Zinc-regulated GTPase metalloprotein activator 1 (ZNG1) in Saccharomyces cerevisiae

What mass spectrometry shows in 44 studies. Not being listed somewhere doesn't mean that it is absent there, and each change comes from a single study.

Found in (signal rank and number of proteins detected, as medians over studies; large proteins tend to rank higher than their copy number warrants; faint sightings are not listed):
• cultured cells [no. 2000 of 3700 (42 studies, middle half 1600 to 2200)]

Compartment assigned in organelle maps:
• cytosol [yeast cells]

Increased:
• Saccharomyces cerevisiae cells | 42 °C for 60 min vs 25 °C, Hsf1-depleted Msn2/4-deleted cells | 3.4-fold (n=3)
• Saccharomyces cerevisiae anchor-away strain cells | 42 °C for 30 min vs 25 °C, Hsf1-depleted Msn2/4-deleted cells | 1.6-fold (n=3)
• Saccharomyces cerevisiae anchor-away strain cells | Hsf1 depletion with Msn2/Msn4 deletion vs control strain, at 42 °C for 30 min | 1.6-fold (n=3)

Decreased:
• soluble fraction of Saccharomyces cerevisiae cultures | 46 °C for 30 min vs 25 °C | quantified only in 25 °C (n=3)